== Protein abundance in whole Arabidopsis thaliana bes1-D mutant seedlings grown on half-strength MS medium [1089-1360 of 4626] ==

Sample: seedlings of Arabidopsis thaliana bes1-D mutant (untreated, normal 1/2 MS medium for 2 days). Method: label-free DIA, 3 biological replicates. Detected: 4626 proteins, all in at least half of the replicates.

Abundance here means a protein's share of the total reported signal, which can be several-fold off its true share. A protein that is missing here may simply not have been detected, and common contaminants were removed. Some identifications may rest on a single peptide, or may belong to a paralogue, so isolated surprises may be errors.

Putative chloroplast RNA binding protein (At2g35410): 61 ppm; Coatomer subunit beta-1 (At4g31480): 61 ppm; D-amino-acid transaminase, chloroplastic (DAAT): 61 ppm; Protein transport protein SEC24 B (SEC24B): 61 ppm; ACT domain-containing protein ACR12 (ACR12): 61 ppm; CobW C-terminal domain-containing protein (At1g80480): 61 ppm; AT1G56050.1: 61 ppm; Gamma carbonic anhydrase 1, mitochondrial (GAMMACA1): 61 ppm; Enhancer of mRNA-decapping protein 4 (VCS): 61 ppm; Thioredoxin H5 (TRX5): 61 ppm; Bifunctional L-3-cyanoalanine synthase/cysteine synthase D2 (CYSD2): 61 ppm; Uncharacterized protein (At5g19860): 61 ppm; Probable alpha,alpha-trehalose-phosphate synthase [UDP-forming] 7 (TPS7): 60 ppm; NADH dehydrogenase [ubiquinone] iron-sulfur protein 7, mitochondrial (At5g11770): 60 ppm; cAMP-regulated phosphoprotein 19-related protein (At1g69510): 60 ppm; Monodehydroascorbate reductase 4, peroxisomal (MDAR4): 60 ppm; Mitochondrial carnitine/acylcarnitine carrier-like protein (BOU): 60 ppm; Glycerol-3-phosphate acyltransferase, chloroplastic (ATS1): 60 ppm; Heat shock 70 kDa protein 2 (HSP70-2): 60 ppm; ATP-sulfurylase 3, chloroplastic (APS3): 60 ppm; UDP-glycosyltransferase 72E1 (UGT72E1): 60 ppm; Ras-related protein RABB1b (RABB1B): 59 ppm; NADP-dependent alkenal double bond reductase P2 (P2): 59 ppm; Eukaryotic translation initiation factor 3 subunit L (At5g25754): 59 ppm; 26S proteasome regulatory subunit 6A homolog B (RPT5B): 59 ppm; Nascent polypeptide-associated complex subunit alpha-like protein 3 (At5g13850): 59 ppm.
Carotenoid 9,10(9',10')-cleavage dioxygenase 1 (CCD1): 59 ppm; Large ribosomal subunit protein uL29c (RPL29): 59 ppm; Tropinone reductase homolog At5g06060 (At5g06060): 59 ppm; Insulin-degrading enzyme-like 1, peroxisomal (PXM16): 59 ppm; Large ribosomal subunit protein uL30w (RPL7D): 59 ppm; Biotin carboxyl carrier protein of acetyl-CoA carboxylase 1, chloroplastic (BCCP1): 59 ppm; Stearoyl-[acyl-carrier-protein] 9-desaturase 1, chloroplastic (S-ACP-DES1): 59 ppm; Small ribosomal subunit protein eS25w (RPS25E): 58 ppm; Probable plastid-lipid-associated protein 8, chloroplastic (PAP8): 58 ppm; Bifunctional aspartokinase/homoserine dehydrogenase 2, chloroplastic (AKHSDH2): 58 ppm; RNA-binding protein Y14 (Y14): 58 ppm; Nicalin (At3g44330): 58 ppm; Protein ABCI7, chloroplastic (ABCI7): 58 ppm; Alpha-amylase 3, chloroplastic (AMY3): 58 ppm; Peptide methionine sulfoxide reductase A2 (MRSA2): 58 ppm; AT3G47800.1: 58 ppm; Photosystem I assembly factor PSA3, chloroplastic (PSA3): 58 ppm; Protein SUPPRESSOR OF QUENCHING 1, chloroplastic (SOQ1): 57 ppm; Large ribosomal subunit protein bL19cy (At5g47190): 57 ppm; CBS domain-containing protein CBSX2, chloroplastic (CBSX2): 57 ppm; Bifunctional aspartokinase/homoserine dehydrogenase 1, chloroplastic (AKHSDH1): 57 ppm; Peroxynitrite isomerase Rv2717c (At1g79260): 57 ppm; Protein disulfide isomerase-like 1-4 (PDIL1-4): 57 ppm; Eukaryotic initiation factor 4A-III homolog (EIF4A3): 57 ppm; DNA-directed RNA polymerase subunit alpha (rpoA): 57 ppm; Cell division protein FtsY homolog, chloroplastic (CPFTSY): 57 ppm.
Aldo-keto reductase family 4 member C8 (AKR4C8): 57 ppm; Small ribosomal subunit protein uS11x (RPS14C): 57 ppm; Galactokinase (GAL1): 57 ppm; Thioredoxin-like protein Clot (At5g42850): 57 ppm; UDP-glycosyltransferase 74F2 (UGT74F2): 57 ppm; AT5G08570.1: 57 ppm; Probable plastid-lipid-associated protein 9, chloroplastic (PAP9): 57 ppm; Pyrophosphate--fructose 6-phosphate 1-phosphotransferase subunit beta 2 (PFP-BETA2): 56 ppm; Probable UDP-arabinopyranose mutase 5 (RGP5): 56 ppm; Alpha-mannosidase 2 (GMII): 56 ppm; Bifunctional D-cysteine desulfhydrase/1-aminocyclopropane-1-carboxylate deaminase, mitochondrial (DCD): 56 ppm; Beta carbonic anhydrase 5, chloroplastic (BCA5): 56 ppm; Outer envelope pore protein 16-1, chloroplastic (OEP161): 56 ppm; Class V chitinase (ChiC): 56 ppm; ER membrane protein complex subunit 1 (At5g11560): 56 ppm; ATP-citrate synthase alpha chain protein 3 (ACLA-3): 56 ppm; AT4G29260.1: 56 ppm; 3-dehydroquinate synthase, chloroplastic (DHQS): 56 ppm; NAD(P)-binding Rossmann-fold superfamily protein (At4g18810): 56 ppm; Glyceraldehyde-3-phosphate dehydrogenase GAPCP2, chloroplastic (GAPCP2): 56 ppm; BAG family molecular chaperone regulator 7 (BAG7): 56 ppm; At1g21440 (At1g21440): 56 ppm; Spermidine synthase 1 (SPDSYN1): 56 ppm; Alpha/beta-Hydrolases superfamily protein (At2g32520): 55 ppm; Large ribosomal subunit protein uL6x (RPL9D): 55 ppm; DEAD-box ATP-dependent RNA helicase 53, mitochondrial (RH53): 55 ppm.
Outer envelope pore protein 37, chloroplastic (OEP37): 55 ppm; Heme oxygenase 1, chloroplastic (HO1): 55 ppm; GDSL esterase/lipase At4g30140 (At4g30140): 55 ppm; Dicarboxylate transporter 2.1, chloroplastic (DIT2-1): 55 ppm; Uncharacterized protein At4g28440 (At4g28440): 55 ppm; (+)-neomenthol dehydrogenase (SDR1): 55 ppm; Haloacid dehalogenase-like hydrolase domain-containing protein At4g39970 (At4g39970): 55 ppm; Putative 4-hydroxy-4-methyl-2-oxoglutarate aldolase 2 (At5g16450): 54 ppm; NADP-dependent malic enzyme 4, chloroplastic (NADP-ME4): 54 ppm; 3-isopropylmalate dehydrogenase 3, chloroplastic (IMDH3): 54 ppm; 26S proteasome non-ATPase regulatory subunit 13 homolog A (RPN9A): 54 ppm; Outer envelope pore protein 24B, chloroplastic (OEP24B): 54 ppm; Valine--tRNA ligase, mitochondrial 1 (TWN2): 54 ppm; Eukaryotic translation initiation factor 3 subunit D (TIF3D1): 54 ppm; Lectin-like protein At3g16530 (At3g16530): 54 ppm; Aminoaldehyde dehydrogenase ALDH10A9, peroxisomal (ALDH10A9): 53 ppm; Aldehyde dehydrogenase family 7 member B4 (ALDH7B4): 53 ppm; Arginine--tRNA ligase, chloroplastic/mitochondrial (EMB1027): 53 ppm; 2-dehydro-3-deoxyphosphooctonate aldolase 1 (KDSA1): 53 ppm; Mitochondrial import receptor subunit TOM40-1 (TOM40-1): 53 ppm; NADH dehydrogenase [ubiquinone] iron-sulfur protein 2 (NAD7): 53 ppm; Probable methyltransferase PMT1 (At3g23300): 53 ppm; Non-specific lipid-transfer protein 2 (LTP2): 53 ppm; Acetyl-coenzyme A synthetase, chloroplastic/glyoxysomal (ACS): 53 ppm; 1,4-alpha-glucan-branching enzyme 2-2, chloroplastic/amyloplastic (SBE2.2): 53 ppm; Glutamate decarboxylase 1 (GAD1): 53 ppm.
Succinate-semialdehyde dehydrogenase, mitochondrial (ALDH5F1): 52 ppm; Glutathione S-transferase Z1 (GSTZ1): 52 ppm; Amidophosphoribosyltransferase 2, chloroplastic (ASE2): 52 ppm; Signal recognition particle 43 kDa protein, chloroplastic (CAO): 52 ppm; Single-stranded DNA-binding protein WHY3, chloroplastic (WHY3): 52 ppm; Emb2004 (At1g10510): 52 ppm; Protein BOLA4, chloroplastic/mitochondrial (BOLA4): 52 ppm; Aquaporin PIP1-1 (PIP1-1): 52 ppm; NADPH-dependent oxidoreductase 2-alkenal reductase (AER): 52 ppm; Ferrochelatase-2, chloroplastic (FC2): 52 ppm; Phospho-2-dehydro-3-deoxyheptonate aldolase (At1g22410): 52 ppm; Glucose-6-phosphate 1-dehydrogenase 5, cytoplasmic (G6PD5): 52 ppm; Large ribosomal subunit protein P2y (RPP2B): 52 ppm, found in 2 of 3; AT4G22010.1: 52 ppm; Actin-interacting protein 1-2 (AIP1-2): 52 ppm; Peptide methionine sulfoxide reductase B5 (MSRB5): 51 ppm; Large ribosomal subunit protein eL8z (RPL7AA): 51 ppm; Alpha-mannosidase At3g26720 (At3g26720): 51 ppm; DEAD-box ATP-dependent RNA helicase 11 (RH11): 51 ppm; Uncharacterized protein At1g21065 (At1g21065): 51 ppm; Probable carotenoid cleavage dioxygenase 4, chloroplastic (CCD4): 51 ppm; 3-ketoacyl-CoA thiolase 1, peroxisomal (KAT1): 51 ppm; Uncharacterized protein At5g14240 (At5g14240): 51 ppm; At1g49750 (At1g49750): 51 ppm; Argininosuccinate lyase, chloroplastic (At5g10920): 51 ppm; Phosphoribosylformylglycinamidine cyclo-ligase, chloroplastic (PUR5): 51 ppm.
Uncharacterized protein At4g19880 (At4g19880): 51 ppm; Succinate dehydrogenase subunit 5, mitochondrial (SDH5): 51 ppm; NEDD8-conjugating enzyme Ubc12 (RCE1): 51 ppm; Ethylene-responsive transcription factor ERF011 (ERF011): 51 ppm; 26S proteasome non-ATPase regulatory subunit 7 homolog A (RPN8A): 51 ppm; Cytochrome B5 isoform C (CYTB5-C): 51 ppm; Thioredoxin domain-containing protein 9 homolog (At2g18990): 50 ppm; Cysteine synthase, mitochondrial (OASC): 50 ppm; K(+) efflux antiporter 1, chloroplastic (KEA1): 50 ppm; NADH--cytochrome b5 reductase 1 (CBR1): 50 ppm; glucan endo-1,3-beta-D-glucosidase (At3g07320): 50 ppm; Chaperonin 60 subunit beta 2, chloroplastic (CPN60B2): 50 ppm; AT3g17020/K14A17_14 (At3g17020): 50 ppm; Peptidyl-prolyl cis-trans isomerase CYP26-2, chloroplastic (CYP26-2): 50 ppm; Aspartate--tRNA ligase, chloroplastic/mitochondrial (At4g33760): 50 ppm; Methylthioalkylmalate synthase 1, chloroplastic (MAM1): 50 ppm; Transducin family protein / WD-40 repeat family protein (At3g18860): 50 ppm; Peroxisomal fatty acid beta-oxidation multifunctional protein AIM1 (AIM1): 49 ppm; Phosphoribosylaminoimidazole-succinocarboxamide synthase, chloroplastic (PUR7): 49 ppm; Acetyl-CoA carboxylase 1 (ACC1): 49 ppm; Glutamyl-tRNA(Gln) amidotransferase subunit B, chloroplastic/mitochondrial (GATB): 49 ppm; Ras-related protein RABG3e (RABG3E): 49 ppm; Ubiquitin-conjugating enzyme E2 variant 1D (UEV1D): 49 ppm; Superoxide dismutase [Fe] 2, chloroplastic (FSD2): 49 ppm; MAR-binding filament-like protein 1 (MFP1): 49 ppm; Enolase 1, chloroplastic (ENO1): 49 ppm.
Thioredoxin X, chloroplastic (ATHX): 49 ppm; Tetraketide alpha-pyrone reductase 1 (TKPR1): 49 ppm; Phosphoribosylamine--glycine ligase, chloroplastic (PUR2): 48 ppm; La protein 1 (LA1): 48 ppm; 1-deoxy-D-xylulose-5-phosphate synthase, chloroplastic (DXS): 48 ppm; Glutathione S-transferase L2, chloroplastic (GSTL2): 48 ppm; Large ribosomal subunit protein eL13x (RPL13D): 48 ppm; peptidylprolyl isomerase (At2g30695): 48 ppm; Ferritin-4, chloroplastic (FER4): 48 ppm; Triose phosphate/phosphate translocator TPT, chloroplastic (TPT): 48 ppm; Phosphatase IMPL1, chloroplastic (IMPL1): 48 ppm; Cysteine sulfinate desulfinase/cysteine desulfurase and related enzymes (At2g43945): 48 ppm; Uncharacterized protein At2g34460, chloroplastic (At2g34460): 48 ppm; Uncharacterized protein (At5g42765): 48 ppm; At3g15680 (At3g15680): 47 ppm; Rhodanese-like domain-containing protein 4A, chloroplastic (STR4A): 47 ppm; Probable phosphoribosylformylglycinamidine synthase, chloroplastic/mitochondrial (At1g74260): 47 ppm; Aldehyde dehydrogenase family 3 member F1 (ALDH3F1): 47 ppm; Brefeldin A-inhibited guanine nucleotide-exchange protein 5 (BIG5): 47 ppm; Fructokinase-like 1, chloroplastic (FLN1): 47 ppm; Aldehyde dehydrogenase family 3 member I1, chloroplastic (ALDH3I1): 47 ppm; K(+) efflux antiporter 2, chloroplastic (KEA2): 47 ppm; Haloacid dehalogenase-like hydrolase (HAD) superfamily protein (At5g45170): 47 ppm; MLP-like protein 28 (MLP28): 47 ppm; Thiosulfate/3-mercaptopyruvate sulfurtransferase 2 (STR2): 47 ppm; Developmentally-regulated G-protein 3 (DRG3): 47 ppm.
Expressed protein (At1g58270): 47 ppm; Oxysterol-binding protein-related protein 3A (ORP3A): 47 ppm; 4-coumarate--CoA ligase 1 (4CL1): 47 ppm; Pyrophosphate--fructose 6-phosphate 1-phosphotransferase subunit alpha 1 (PFP-ALPHA1): 47 ppm; Probable xyloglucan endotransglucosylase/hydrolase protein 6 (XTH6): 47 ppm; Protein REDUCED CHLOROPLAST COVERAGE 2 (REC2): 47 ppm; Methionine--tRNA ligase, chloroplastic/mitochondrial (OVA1): 46 ppm; Small ribosomal subunit protein uS15c (rps15): 46 ppm; Serine-threonine kinase receptor-associated protein (At1g52730): 46 ppm; Peroxidase 39 (PER39): 46 ppm; Monothiol glutaredoxin-S12, chloroplastic (GRXS12): 46 ppm; Probable alpha-mannosidase At5g13980 (At5g13980): 46 ppm; ATPase GET3B (GET3B): 46 ppm; Importin subunit beta-1 (KPNB1): 46 ppm; Large ribosomal subunit protein P1w (RPP1A): 46 ppm; 4-alpha-glucanotransferase DPE1, chloroplastic/amyloplastic (DPE1): 46 ppm; phosphoglucomutase (alpha-D-glucose-1,6-bisphosphate-dependent) (At5g17530): 46 ppm; Thioredoxin F2, chloroplastic (At5g16400): 46 ppm; Vacuolar-sorting receptor 4 (VSR4): 46 ppm; Fructokinase-like 2, chloroplastic (FLN2): 46 ppm; Eukaryotic translation initiation factor 3 subunit K (TIF3K1): 46 ppm; UDP-glycosyltransferase 74D1 (UGT74D1): 46 ppm; Glucose-6-phosphate 1-dehydrogenase 2, chloroplastic (G6PD2): 46 ppm; Eukaryotic translation initiation factor isoform 4E (EIF(ISO)4E): 46 ppm; Thylakoid lumenal protein TL20.3, chloroplastic (TL20.3): 46 ppm; ARM repeat superfamily protein (At3g08943): 46 ppm.
Peroxisomal membrane protein 11E (PEX11E): 45 ppm; Acyl-CoA-binding domain-containing protein 4 (ACBP4): 45 ppm; Ferredoxin-thioredoxin reductase catalytic chain, chloroplastic (FTRC): 45 ppm; ATP-dependent Clp protease proteolytic subunit 2, mitochondrial (CLPP2): 45 ppm; Glutamate--tRNA ligase, cytoplasmic (At5g26710): 45 ppm; Glutaredoxin-C2 (GRXC2): 45 ppm; Serine carboxypeptidase-like 35 (SCPL35): 45 ppm; Thiol-disulfide oxidoreductase LTO1 (LTO1): 45 ppm; Light-harvesting complex-like protein OHP2, chloroplastic (OHP2): 45 ppm; Methylmalonate-semialdehyde dehydrogenase [acylating], mitochondrial (ALDH6B2): 45 ppm; Uridylate kinase PUMPKIN, chloroplastic (PUMPKIN): 45 ppm; Delta-1-pyrroline-5-carboxylate synthase B (P5CSB): 45 ppm; Berberine bridge enzyme-like 19 (At4g20830): 45 ppm; Peptidyl-prolyl cis-trans isomerase FKBP62 (FKBP62): 45 ppm; (thale cress) hypothetical protein (At4g14930): 45 ppm; Syntaxin-71 (SYP71): 45 ppm; Hyperosmolality-gated Ca2+ permeable channel 3.1 (OSCA3.1): 45 ppm; Phosphoinositide phosphatase SAC7 (SAC7): 44 ppm; Heterodimeric geranylgeranyl pyrophosphate synthase small subunit, chloroplastic (GGR): 44 ppm; Isocitrate dehydrogenase [NAD] regulatory subunit 1, mitochondrial (IDH1): 44 ppm; Putative lipid-binding protein At4g00165 (At4g00165): 44 ppm; ATP phosphoribosyltransferase 2, chloroplastic (HISN1B): 44 ppm; OVARIAN TUMOR DOMAIN-containing deubiquitinating enzyme 2 (OTU2): 44 ppm; Palmitoyl-protein thioesterase 1 (At3g60340): 44 ppm; Succinate dehydrogenase subunit 6, mitochondrial (SDH6): 44 ppm; V-type proton ATPase subunit a2 (VHA-a2): 44 ppm.
Photosynthetic NDH subunit of subcomplex B 1, chloroplastic (PNSB1): 44 ppm; Cinnamoyl-CoA reductase 1 (CCR1): 44 ppm; Methionine aminopeptidase 1B, chloroplastic (MAP1B): 44 ppm; Glutathione gamma-glutamylcysteinyltransferase 1 (PCS1): 44 ppm; Nodulin / glutamate-ammonia ligase-like protein (At3g53180): 44 ppm; Eukaryotic translation initiation factor 5A-3 (ELF5A-3): 44 ppm; Acyl-coenzyme A oxidase 4, peroxisomal (ACX4): 44 ppm; Vesicle-fusing ATPase (NSF): 44 ppm; Iron-sulfur cluster assembly SufBD family protein ABCI8, chloroplastic (ABCI8): 44 ppm; Peroxidase 42 (PER42): 44 ppm; NADH dehydrogenase [ubiquinone] 1 beta subcomplex subunit 9 (CIB22): 44 ppm; ATP-dependent Clp protease ATP-binding subunit CLPT1, chloroplastic (CLPT1): 44 ppm; Acyl-coenzyme A oxidase 3, peroxisomal (ACX3): 43 ppm; Eukaryotic translation initiation factor 6-2 (EIF6-2): 43 ppm; Protein mago nashi homolog (MAGO): 43 ppm; AP-2 complex subunit mu (AP2M): 43 ppm; ATP-dependent 6-phosphofructokinase 7 (PFK7): 43 ppm; Proton pump-interactor 1 (PPI1): 43 ppm; Chloroplastic import inner membrane translocase subunit HP30-2 (HP30-2): 43 ppm; Very-long-chain 3-oxoacyl-CoA reductase 1 (KCR1): 43 ppm; Pentatricopeptide repeat-containing protein At4g16390, chloroplastic (P67): 43 ppm; Epimerase family protein SDR39U1 homolog, chloroplastic (GC1): 43 ppm; AT1G45201.1: 43 ppm; Serine carboxypeptidase-like 26 (SCPL26): 43 ppm; Ultraviolet-B receptor UVR8 (UVR8): 43 ppm; Uncharacterized protein At3g29185 (At3g29185): 43 ppm.
Importin subunit alpha-1 (IMPA1): 43 ppm; Subtilisin-like protease SBT1.4 (SBT1.4): 43 ppm, found in 2 of 3; Large ribosomal subunit protein P1y (RPP1C): 43 ppm; Topless-related protein 1 (TPR1): 43 ppm; Mannosylglycoprotein endo-beta-mannosidase (EBM): 43 ppm; Cysteine desulfurase 1, chloroplastic (NFS2): 43 ppm; Thioredoxin-like protein CITRX, chloroplastic (CITRX): 43 ppm; Serine/threonine protein phosphatase 2A 55 kDa regulatory subunit B alpha isoform (PP2AB1): 42 ppm; Protein TIC 21, chloroplastic (TIC21): 42 ppm; Endoribonuclease YBEY, chloroplastic (YBEY): 42 ppm; PHD finger protein ALFIN-LIKE 2 (AL2): 42 ppm; TOM1-like protein 1 (TOL1): 42 ppm.